## Mus musculus Uba2, SUMO-activating enzyme subunit 2 (entries 1 to 214 of 429)

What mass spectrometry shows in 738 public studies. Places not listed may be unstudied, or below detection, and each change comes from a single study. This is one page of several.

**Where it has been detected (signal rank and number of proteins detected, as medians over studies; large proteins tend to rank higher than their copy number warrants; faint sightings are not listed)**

* CGR8 cells | no. 160 of 6000 (1 study)
* round spermatids | no. 170 of 6100 (2 studies, 140 to 200)
* spermatocytes | no. 190 of 7000 (1 study)
* embryo head | no. 230 of 7400 (1 study)
* spermatogonia | no. 250 of 5900 (2 studies, 99 to 400)
* spinal cord neural stem cells | no. 240 of 5400 (1 study)
* pluripotent stem cells | no. 280 of 7000 (1 study)
* NSC-34 cells | no. 290 of 6300 (1 study)
* Ba/F3 cells | no. 260 of 4900 (3 studies, 260 to 510)
* activated splenocytes | no. 270 of 5000 (1 study)
* B16 cells | no. 300 of 5600 (1 study)
* spinal cord stem cell cultures | no. 280 of 4900 (1 study)
* gastruloids | no. 280 of 5000 (1 study)
* B16-F10 cells | no. 360 of 7400 (1 study)
* bone marrow pro/pre-B cells | no. 270 of 4200 (1 study)
* ML-1 cells | no. 360 of 7000 (1 study)
* retinal progenitor cells | no. 300 of 4700 (1 study)
* spleen B cells | no. 340 of 5900 (2 studies, 320 to 360)
* embryonic stem cells | no. 310 of 4900 (26 studies, middle half 250 to 430)
* neural retina | no. 380 of 6200 (2 studies, 290 to 470)
* forebrain excitatory neurons | no. 330 of 4700 (1 study)
* MH22a cells | no. 390 of 6300 (1 study)
* liver sinusoidal endothelial cells | no. 390 of 6500 (1 study)
* forebrain | no. 430 of 7600 (1 study)
* neocortex | no. 360 of 5100 (1 study)
* LLC cells | no. 390 of 5500 (1 study)
* blood progenitor cells | no. 490 of 8300 (1 study)
* cortical neurons (Mus musculus with West Nile virus) | no. 380 of 4800 (1 study)
* testis | no. 380 of 4800 (10 studies, middle half 280 to 530)
* lymph node T cells | no. 460 of 7000 (1 study)
* B cells | no. 430 of 6000 (3 studies, 290 to 510)
* N9 microglia | no. 450 of 6300 (1 study)
* preMegE bone marrow progenitors | no. 370 of 4200 (1 study)
* neuroblastoma tumor | no. 520 of 8200 (2 studies, 450 to 580)
* spleen T cells | no. 330 of 3300 (1 study)
* somites | no. 520 of 7500 (1 study)
* Th2 cells | no. 510 of 7200 (2 studies, 360 to 660)
* cytotoxic T cells | no. 500 of 6600 (5 studies, 470 to 510)
* embryonic cerebral cortex | no. 490 of 6200 (2 studies, 280 to 700)
* anterior presomitic mesoderm | no. 550 of 7500 (1 study)
* blood basophils | no. 390 of 3700 (1 study)
* CD4+ T cells | no. 510 of 6100 (9 studies, middle half 480 to 600)
* KPK cells | no. 400 of 3700 (1 study)
* MII oocytes | no. 470 of 5200 (3 studies, 460 to 560)
* lung tumor | no. 470 of 5000 (2 studies, 360 to 580)
* posterior presomitic mesoderm | no. 580 of 7400 (1 study)
* primary neurons | no. 650 of 9200 (1 study)
* preCFU-E bone marrow progenitors | no. 450 of 4400 (1 study)
* dentate gyrus granule cell layer | no. 420 of 3700 (1 study)
* thymus | no. 610 of 7800 (3 studies, 160 to 1100)
* head | no. 520 of 5800 (1 study)
* blastocyst | no. 450 of 4300 (4 studies, 370 to 600)
* T cells | no. 500 of 5100 (4 studies, 440 to 730)
* embryo | no. 530 of 5400 (2 studies, 490 to 560)
* activated B cells | no. 630 of 7800 (2 studies, 620 to 640)
* AML cells | no. 550 of 5600 (1 study)
* liver endothelial cells | no. 480 of 4100 (1 study)
* naive CD8+ T cells | no. 520 of 4700 (2 studies, 290 to 740)
* fetal liver HSPCs | no. 470 of 3800 (1 study)
* late 1-cell embryo | no. 550 of 5200 (2 studies, 490 to 620)
* bEnd.3 cells | no. 560 of 5300 (2 studies, 540 to 580)
* pre-B cells | no. 420 of 3000 (2 studies, 380 to 470)
* IMG microglial cells | no. 680 of 7700 (2 studies, 250 to 1100)
* NCU10K cells | no. 460 of 3600 (1 study)
* late 2-cell embryo | no. 560 of 5200 (2 studies, 520 to 610)
* inhibitory forebrain neurons | no. 480 of 3800 (1 study)
* BMA3.1A7 cells | no. 590 of 5500 (1 study)
* fibroblasts | no. 640 of 6400 (2 studies, 540 to 730)
* induced regulatory T cells | no. 490 of 3800 (1 study)
* lineage-negative bone marrow cells | no. 510 of 4000 (1 study)
* neural stem cells | no. 490 of 3600 (4 studies, 340 to 660)
* adipose tissue | no. 660 of 6500 (1 study)
* CD8+ T cells | no. 670 of 6500 (15 studies, middle half 540 to 830)
* type II pneumocytes | no. 340 of 1600 (1 study)
* neural progenitor cells | no. 410 of 2400 (3 studies, 360 to 420)
* cortical astrocytes | no. 520 of 3900 (2 studies, 470 to 570)
* skin fibroblasts | no. 620 of 5400 (1 study)
* MutuDC cells | no. 680 of 6400 (1 study)
* bone marrow neutrophils | no. 520 of 3700 (4 studies, 330 to 1600)
* marginal zone B cells | no. 600 of 4900 (1 study)
* splenic marginal zone B cells | no. 600 of 4900 (1 study)
* LM3 cells | no. 650 of 5800 (1 study)
* cortical thymic epithelial cells | no. 470 of 2900 (1 study)
* muscle stem cells | no. 660 of 5900 (2 studies, 540 to 790)
* T-cell blasts | no. 580 of 4100 (1 study)
* leukemia stem cells | no. 700 of 6100 (2 studies, 540 to 860)
* kidney glomerulus | no. 850 of 8800 (1 study)
* retina | no. 500 of 3000 (16 studies, middle half 320 to 760)
* natural killer cells | no. 620 of 4600 (2 studies, 500 to 740)
* kidney medullary cells | no. 610 of 4200 (1 study)
* Hoxb8-FL cells | no. 480 of 2600 (1 study)
* dendritic cells | no. 220 of 560 (1 study)
* J774A.1 cells | no. 730 of 5900 (1 study)
* alveolar type 2 cells | no. 580 of 3700 (1 study)
* spinal cord macrophages | no. 880 of 8400 (1 study)
* cardiac endothelial cells | no. 450 of 2100 (1 study)
* spleen | no. 770 of 6100 (13 studies, middle half 530 to 1000)
* NIH-3T3 cells | no. 650 of 4300 (9 studies, middle half 610 to 740)
* cancer-associated fibroblasts | no. 740 of 5500 (1 study)
* peritoneal mast cells | no. 680 of 4700 (1 study)
* microglia | no. 750 of 5600 (10 studies, middle half 560 to 800)
* pancreatic epithelial cells | no. 730 of 5400 (1 study)
* ovary | no. 840 of 6900 (2 studies, 650 to 1000)
* glomerular endothelial cells | no. 640 of 4000 (1 study)
* embryonic fibroblasts | no. 720 of 5000 (25 studies, middle half 620 to 940)
* iKras PDAC cells | no. 730 of 5100 (1 study)
* tenocytes | no. 810 of 6200 (1 study)
* naive CD4+ T cells | no. 600 of 3500 (4 studies, 400 to 1600)
* small cell lung cancer cells | no. 780 of 5700 (1 study)
* peritoneal exudate cells | no. 730 of 4700 (1 study)
* GT1-7 cells | no. 640 of 3700 (1 study)
* lens | no. 590 of 3100 (2 studies, 580 to 600)
* lung neutrophils | no. 680 of 4000 (2 studies, 540 to 810)
* bone marrow monocytes | no. 690 of 4100 (1 study)
* full-grown oocytes | no. 610 of 3200 (2 studies, 520 to 700)
* paw skin | no. 900 of 6900 (2 studies, 830 to 980)
* Hoxb8 progenitor cells | no. 750 of 4800 (1 study)
* MPC3 cells | no. 550 of 2500 (1 study)
* splenic CD4+ T cells | no. 460 of 1700 (1 study)
* cultured hippocampal neurons | no. 740 of 4400 (1 study)
* BV-2 cells | no. 870 of 6000 (5 studies, 750 to 1000)
* colon epithelial cells | no. 850 of 5800 (4 studies, 440 to 1500)
* mesangial cells | no. 670 of 3500 (1 study)
* femur | no. 890 of 6200 (1 study)
* CLU177 cells | no. 730 of 4100 (1 study)
* Th17 cells | no. 770 of 4600 (2 studies, 720 to 810)
* forearm bone | no. 910 of 6400 (1 study)
* LSK hematopoietic stem and progenitor cells | no. 440 of 1500 (1 study)
* lung fibroblasts | no. 970 of 7100 (1 study)
* E0771 cells | no. 890 of 6000 (1 study)
* RAW264.7 cells | no. 710 of 3800 (6 studies, 600 to 1800)
* cone photoreceptors | no. 390 of 1100 (1 study)
* CT26 cells | no. 530 of 2100 (1 study)
* γδT17 cells | no. 910 of 6100 (1 study)
* activated T cells | no. 560 of 2300 (1 study)
* hippocampal CA pyramidal cell layer | no. 720 of 3800 (1 study)
* pelvis | no. 920 of 6100 (1 study)
* morula | no. 590 of 2400 (4 studies, 470 to 1300)
* cortical GFP-negative cells | no. 760 of 3900 (2 studies, 660 to 850)
* germinal vesicle oocytes | no. 740 of 3800 (2 studies, 540 to 940)
* podocytes | no. 890 of 5500 (2 studies, 830 to 960)
* hematopoietic progenitor cells | no. 990 of 6600 (1 study)
* thoracic aorta | no. 1100 of 7900 (1 study)
* AML12 cells | no. 790 of 4100 (3 studies, 520 to 970)
* rod photoreceptors | no. 400 of 1100 (1 study)
* calvaria | no. 840 of 4600 (1 study)
* 8-cell embryo | no. 540 of 1900 (4 studies, 440 to 650)
* mIMCD-3 cells | no. 880 of 5100 (2 studies, 590 to 1200)
* cortical neurons | no. 870 of 4900 (9 studies, middle half 600 to 1000)
* immortalized macrophages | no. 740 of 3400 (2 studies, 560 to 920)
* thalamus | no. 1200 of 8800 (1 study)
* lung adenocarcinoma cells | no. 950 of 5500 (1 study)
* C2C12 cells | no. 1000 of 6100 (2 studies, 960 to 1100)
* cortical projection neurons | no. 490 of 1400 (1 study)
* glomeruli | no. 1300 of 9700 (1 study)
* 4-cell embryo | no. 550 of 1700 (4 studies, 460 to 720)
* olfactory bulb | no. 800 of 3600 (3 studies, 700 to 1200)
* preosteoclasts | no. 980 of 5600 (1 study)
* cardiac outflow tract | no. 1000 of 6200 (1 study)
* monocytic MDSCs | no. 580 of 1900 (1 study)
* tail tendon | no. 660 of 2300 (1 study)
* hepatoma cells | no. 1300 of 8600 (1 study)
* MEF cells | no. 990 of 5100 (1 study)
* 1-cell embryo | no. 620 of 2000 (2 studies, 590 to 650)
* bone marrow | no. 940 of 4400 (4 studies, 840 to 1000)
* reprogrammed hepatocytes | no. 870 of 3800 (1 study)
* nucleus accumbens | no. 1000 of 5400 (1 study)
* pancreatic cancer cells | no. 1200 of 7100 (1 study)
* intestinal organoids | no. 970 of 4600 (3 studies, 960 to 1100)
* oocytes | no. 640 of 2000 (8 studies, middle half 490 to 780)
* forepaw | no. 860 of 3500 (1 study)
* pericytes | no. 1000 of 5000 (1 study)
* RIL-175 cells | no. 640 of 1900 (1 study)
* dorsal root ganglion | no. 1300 of 7900 (3 studies, 520 to 1400)
* Hoxb8-derived macrophages | no. 1100 of 5100 (2 studies)
* back skin dermis | no. 660 of 1900 (1 study)
* lung | no. 1100 of 5700 (18 studies, middle half 820 to 1600)
* calvarial osteoblasts | no. 1100 of 4800 (1 study)
* cerebellum | no. 1000 of 4500 (10 studies, middle half 740 to 1200)
* activated CD4+ T cells | no. 1000 of 4600 (2 studies, 1000 to 1100)
* jejunum | no. 1300 of 6700 (2 studies, 1100 to 1400)
* prefrontal cortex | no. 1100 of 5600 (4 studies, 690 to 1400)
* sublingual gland | no. 960 of 3900 (1 study)
* cortico-hippocampal neurons | no. 960 of 3800 (1 study)
* Neuro-2a cells | no. 1300 of 6900 (3 studies, 890 to 2700)
* distal colon | no. 1200 of 6000 (1 study)
* peripheral nerve | no. 850 of 2900 (1 study)
* mini-oocytes | no. 1200 of 6000 (1 study)
* alveolar macrophages | no. 1000 of 4000 (1 study)
* 2-cell embryo | no. 680 of 1800 (2 studies, 610 to 760)
* TtT/GF cells | no. 710 of 2000 (1 study)
* Pfa1 cells | no. 1000 of 4100 (1 study)
* cultured microglia | no. 1300 of 7000 (1 study)
* RAW264.7 cells (Mus musculus with Streptococcus suis) | no. 850 of 2800 (1 study)
* muscle satellite cells | no. 830 of 2700 (1 study)
* ear dermis | no. 710 of 2000 (1 study)
* metaphase II oocytes | no. 660 of 1600 (1 study)
* proximal colon | no. 1300 of 5900 (1 study)
* C2C12 myoblasts | no. 680 of 1700 (1 study)
* midbrain | no. 1200 of 5100 (1 study)
* Hepa 1-6 cells | no. 1300 of 6100 (2 studies, 1200 to 1400)
* peritoneal macrophages | no. 1400 of 6800 (1 study)
* granulosa cells | no. 960 of 3200 (1 study)
* hematopoietic stem cells | no. 660 of 1500 (3 studies, 560 to 750)
* submandibular gland | no. 1100 of 3900 (1 study)
* pancreatic islets | no. 1300 of 5700 (6 studies, 950 to 1700)
* colon epithelium (Mus musculus with Citrobacter rodentium) | no. 1400 of 6300 (1 study)
* ileum | no. 1300 of 6100 (1 study)
* aortic root | no. 850 of 2400 (1 study)
* diaphragm | no. 1400 of 6100 (1 study)
* mammary tumor cells | no. 920 of 2800 (2 studies, 610 to 1200)
* striatum | no. 1300 of 5700 (7 studies, 950 to 2500)
* back skin | no. 1100 of 3600 (1 study)
* 3T3-L1 adipocytes | no. 970 of 3000 (1 study)